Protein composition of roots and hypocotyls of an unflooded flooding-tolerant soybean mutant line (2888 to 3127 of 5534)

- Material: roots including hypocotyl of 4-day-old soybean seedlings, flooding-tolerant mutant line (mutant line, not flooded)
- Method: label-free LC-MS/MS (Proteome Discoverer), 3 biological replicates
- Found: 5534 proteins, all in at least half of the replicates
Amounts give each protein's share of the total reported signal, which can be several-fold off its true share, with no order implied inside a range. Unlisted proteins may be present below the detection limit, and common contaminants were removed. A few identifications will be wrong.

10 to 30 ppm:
MSI1 (A8VFK7); Acetyl-CoA carboxytransferase (accA-2); Alanine aminotransferase 2 (AlaAT2); Succinate-semialdehyde dehydrogenase (ALDH5F1); Peroxisomal enoyl-CoA hydratase/isomerase family protein (B0M193); Beta-glucosidase (BGL); Uncharacterized protein (C5NTE6); HR-like lesion-inducer (C6SVS6); Peroxisomal membrane protein 11C (C6SW77); Glutathione peroxidase (C6SWL0); Phytocyanin domain-containing protein (C6SWM4); NADH dehydrogenase [ubiquinone] iron-sulfur protein 4, mitochondrial (C6SZ37).
Pyrrolidone-carboxylate peptidase (C6T032); zf-Tim10_DDP domain-containing protein (C6T199); Remorin (C6T1T3); Trafficking protein particle complex subunit (C6T307); WD_REPEATS_REGION domain-containing protein (C6T8D7); Glyco_hydro_19_cat domain-containing protein (C6TD22); PKS_ER domain-containing protein (C6TD43); isoflavone 7-O-methyltransferase (C6TE99); Ras-related protein RABA5a (C6TGP8); Glucose-6-phosphate 1-epimerase (C6TIX4); GHMP_kinases_N domain-containing protein (C6TJ53); Haloacid dehalogenase-like hydrolase domain-containing protein Sgpp (C6TJ64).
Protein kinase domain-containing protein (C6TL49); TPR repeat-containing thioredoxin TDX (C6TL93); Alpha-galactosidase (C6TLN0); Thylakoid lumenal 17.4 kDa protein, chloroplastic (C6TMA0); ATP-dependent Clp protease proteolytic subunit (C6TMN0); Ubiquitinyl hydrolase 1 (D3G9L7); SET domain-containing protein (GLYMA_01G148700); Abhydrolase_3 domain-containing protein (GLYMA_02G133900); Metal-dependent protein hydrolase (GLYMA_03G068700); Inorganic diphosphatase (GLYMA_03G172700); HMG box domain-containing protein (GLYMA_04G016800); NAC-A/B domain-containing protein (GLYMA_06G137800).
Peptidyl-prolyl cis-trans isomerase (GLYMA_06G195800); RRM domain-containing protein (GLYMA_07G210800); non-specific serine/threonine protein kinase (GLYMA_08G005600); SHSP domain-containing protein (GLYMA_08G212000); Mesoderm development candidate 2 (GLYMA_09G258300); Chorismate synthase (GLYMA_10G211400); PH domain-containing protein (GLYMA_11G039900); Conserved oligomeric Golgi complex subunit 6 (GLYMA_11G090100); Eukaryotic translation initiation factor 3 subunit M (GLYMA_13G055200); Uncharacterized protein (GLYMA_13G061100); Pentacotripeptide-repeat region of PRORP domain-containing protein (GLYMA_13G356700); Uncharacterized protein (GLYMA_14G023600).
Chlorophyll a-b binding protein, chloroplastic (GLYMA_15G052400); Uncharacterized protein (GLYMA_15G192700); Germin-like protein (GLYMA_16G007800); Thioredoxin domain-containing protein (GLYMA_17G046500); RNA helicase (GLYMA_17G053200); AB hydrolase-1 domain-containing protein (GLYMA_17G099600); Fe2OG dioxygenase domain-containing protein (GLYMA_17G108400); Aldo_ket_red domain-containing protein (GLYMA_18G187600); Acyl-CoA-binding domain-containing protein (GLYMA_20G191900); Amidohydro-rel domain-containing protein (GLYMA_20G249400); 6-phosphogluconate dehydrogenase, decarboxylating (GND); Glycosyltransferase (IF7GT6).
Isoflavone synthase (IFS1); Beta-ketoacyl-[acyl-carrier-protein] synthase I (KASI); V-type proton ATPase subunit G (LOC100305477); Phytocyanin domain-containing protein (LOC100305551); Ribonucloprotein (LOC100305817); Glutaredoxin domain-containing protein (LOC100305906); Pre-mRNA cleavage factor Im 25 kDa subunit (LOC100306068); Proteasome subunit beta (LOC100306084); Glutaredoxin domain-containing protein (LOC100306093); Vacuolar protein sorting-associated protein 29 (LOC100306173); Ribosomal_L18e/L15P domain-containing protein (LOC100306183); Phytocyanin domain-containing protein (LOC100306522).
Protein-serine/threonine phosphatase (LOC100499713); 40S ribosomal protein S26 (LOC100499862); AD domain-containing protein (LOC100499950); N-acetyltransferase domain-containing protein (LOC100499961); Ribosomal_S17_N domain-containing protein (LOC100500094); Reticulon-like protein (LOC100500122); Ribosomal_S10 domain-containing protein (LOC100500179); Ferredoxin (LOC100500583); Signal recognition particle 9 kDa protein (LOC100500606); Trafficking protein particle complex subunit (LOC100527093); Uncharacterized protein (LOC100527520); Outer envelope membrane protein 7 (LOC100527604).
7,8-dihydroneopterin aldolase (LOC100527653); DSBA domain-containing protein (LOC100527784); AB hydrolase-1 domain-containing protein (LOC100527813); Outer envelope pore protein 21, chloroplastic (LOC100527917); Uncharacterized protein (LOC100775285); Ubiquinone biosynthesis protein (LOC100775943); PB1 domain-containing protein (LOC100775954); AIG1-type G domain-containing protein (LOC100776898); BAT2_N domain-containing protein (LOC100777190); Uncharacterized protein (LOC100777293); Uncharacterized protein (LOC100777838); Translation initiation factor eIF2B subunit beta (LOC100778545).
AB hydrolase-1 domain-containing protein (LOC100779023); Purple acid phosphatase (LOC100779640); PCI domain-containing protein (LOC100779900); STI1 domain-containing protein (LOC100780296); Transketolase (LOC100781676); CBS domain-containing protein (LOC100781819); Mitochondrial Rho GTPase (LOC100781897); Protein kinase domain-containing protein (LOC100781944); Endoplasmic reticulum vesicle transporter C-terminal domain-containing protein (LOC100782309); Inosine triphosphate pyrophosphatase (LOC100782385); DUF4091 domain-containing protein (LOC100782659); Chlorophyll a-b binding protein, chloroplastic (LOC100783223).
Beta-galactosidase (LOC100783905); SEC7 domain-containing protein (LOC100784083); ATP:AMP phosphotransferase (LOC100784319); RING-type E3 ubiquitin transferase (LOC100784504); T-complex protein 1 subunit eta (LOC100784862); DUF569 domain-containing protein (LOC100785006); Microtubule-associated protein 70-2 (LOC100785173); Clustered mitochondria protein homolog (LOC100785880); 1,4-alpha-glucan branching enzyme (LOC100785968); ADP/ATP translocase (LOC100785990); Clp R domain-containing protein (LOC100786069); RRM domain-containing protein (LOC100786132).
Disease resistance R13L4/SHOC-2-like LRR domain-containing protein (LOC100787496); 1,3-beta-glucan synthase (LOC100787540); Cytochrome b561 domain-containing protein (LOC100787570); Hydroxyproline O-arabinosyltransferase-like domain-containing protein (LOC100787652); DOD-type homing endonuclease domain-containing protein (LOC100787823); 3-hydroxy-3-methylglutaryl coenzyme A synthase (LOC100788028); J domain-containing protein (LOC100788219); Endoplasmic reticulum vesicle transporter C-terminal domain-containing protein (LOC100788499); M20_dimer domain-containing protein (LOC100789077); MHD domain-containing protein (LOC100789477); Oxidored_FMN domain-containing protein (LOC100790284); ABC transporter domain-containing protein (LOC100790412).
V-type proton ATPase subunit C (LOC100790694); Uncharacterized protein (LOC100791301); Signal recognition particle subunit SRP72 (LOC100791472); FAS1 domain-containing protein (LOC100791643); MFS domain-containing protein (LOC100791976); Argonaute 4 (LOC100792105); 60S ribosomal protein L12 (LOC100792317); NAD(P)-bd_dom domain-containing protein (LOC100792523); Transducin beta-like protein 2 (LOC100792624); Beta-galactosidase (LOC100792629); SNARE-interacting protein KEULE (LOC100792796); Pentacotripeptide-repeat region of PRORP domain-containing protein (LOC100793100).
Deoxyuridine 5'-triphosphate nucleotidohydrolase (LOC100794055); Alpha-ketoglutarate-dependent dioxygenase AlkB-like domain-containing protein (LOC100794176); Formate dehydrogenase, mitochondrial (LOC100794313); Sphingosine-1-phosphate lyase (LOC100794395); CULLIN_2 domain-containing protein (LOC100794520); HATPase_c domain-containing protein (LOC100794913); MORF/ORRM1/DAG-like MORF domain-containing protein (LOC100795099); SEC1 family transport protein SLY1 (LOC100795213); Pseudouridine-5'-phosphate glycosidase (LOC100795266); VHS domain-containing protein (LOC100795713); BSD domain-containing protein (LOC100796508); ER membrane protein complex subunit 10 (LOC100796511).
Inositol-1-monophosphatase (LOC100796770); CSC1-like protein ERD4 (LOC100797118); KH domain-containing protein (LOC100797384); J domain-containing protein (LOC100797487); Lipase_GDSL domain-containing protein (LOC100797617); Serine/threonine-protein kinase BSK1-like TPR repeats domain-containing protein (LOC100798118); Importin subunit alpha (LOC100798125); Uncharacterized protein (LOC100798264); Myb-like domain-containing protein (LOC100799041); UDP-glucose 6-dehydrogenase (LOC100799142); Epimerase domain-containing protein (LOC100799213); Phosphatidylinositol-3,4,5-trisphosphate 3-phosphatase (LOC100799214).
HMA domain-containing protein (LOC100799342); TPT domain-containing protein (LOC100800306); Outer envelope pore protein 16-2, chloroplastic (LOC100800540); Uncharacterized protein (LOC100800630); KH type-2 domain-containing protein (LOC100800747); Metalloenzyme domain-containing protein (LOC100800946); Glutamate dehydrogenase (LOC100801250); Ribokinase (LOC100801418); Pentacotripeptide-repeat region of PRORP domain-containing protein (LOC100801616); glucomannan 4-beta-mannosyltransferase (LOC100802752); Chorein_N domain-containing protein (LOC100803142); Peptidylprolyl isomerase (LOC100803189).
ACT domain-containing protein (LOC100803191); DLH domain-containing protein (LOC100803221); PRKCSH domain-containing protein (LOC100803528); Peptidase_M28 domain-containing protein (LOC100803587); alanine--glyoxylate transaminase (LOC100804017); Peroxidase (LOC100804126); CAF17 C-terminal domain-containing protein (LOC100804156); Vps54 domain-containing protein (LOC100804432); Microsomal prostaglandin E synthase 2 (LOC100804696); Protein HEAT INTOLERANT 4-like (LOC100805080); Uncharacterized protein (LOC100805334); CRAL-TRIO domain-containing protein (LOC100805585).
Acyl-activating enzyme 1, peroxisomal (LOC100805943); alpha-1,2-Mannosidase (LOC100806551); Beta-glucosidase (LOC100807128); Serine/threonine-protein phosphatase (LOC100807329); TMF_TATA_bd domain-containing protein (LOC100807759); AAA domain-containing protein (LOC100808349); Uncharacterized protein (LOC100808722); Peptidase A1 domain-containing protein (LOC100809706); Glycosyltransferase (LOC100810117); Protein kinase domain-containing protein (LOC100810160); Protein TIC110, chloroplastic (LOC100810328); Uncharacterized protein (LOC100810722).
sterol 14alpha-demethylase (LOC100810799); Glutathione reductase (LOC100810846); Alpha-MPP (LOC100810996); Protein disulfide-isomerase (LOC100811253); 33 kDa subunit of oxygen evolving system of photosystem II (LOC100811386); Flavin-containing monooxygenase (LOC100811537); ArsA_ATPase domain-containing protein (LOC100811603); Uncharacterized protein (LOC100811622); Prefoldin subunit 2 (LOC100812005); Uncharacterized protein (LOC100812178); Alpha-galactosidase (LOC100812330); Aha1_N domain-containing protein (LOC100812897).
alpha-D-xyloside xylohydrolase (LOC100813344); Lipase_GDSL domain-containing protein (LOC100813414); Transmembrane protein (LOC100813503); DUF862 domain-containing protein (LOC100814440); Beta-galactosidase (LOC100815037); Cupin type-1 domain-containing protein (LOC100815756); CMP/dCMP-type deaminase domain-containing protein (LOC100816644); UDP-N-acetylglucosamine pyrophosphorylase (LOC100816876); galactinol--sucrose galactosyltransferase (LOC100816978); Uroporphyrinogen decarboxylase (LOC100817154); Myosin-12 (LOC100817933); D-3-phosphoglycerate dehydrogenase (LOC100817949).
Protein MON2 homolog (LOC100818893); Trans-cinnamate 4-monooxygenase (LOC100818985); Methenyltetrahydrofolate cyclohydrolase (LOC100819231); Procollagen-proline 4-dioxygenase (LOC100819289); Uncharacterized protein (LOC100820080); Calcium-transporting ATPase (LOC100820121); Cytosolic Fe-S cluster assembly factor NBP35 (LOC100820246); Phenylalanine ammonia-lyase (PAL2.2); Phosphoglycerate mutase-like protein (PGM); Uncharacterized protein (PIP2-13); Acyl-[acyl-carrier-protein] desaturase (SACPD-B); Temperature-induced lipocalin (TIL).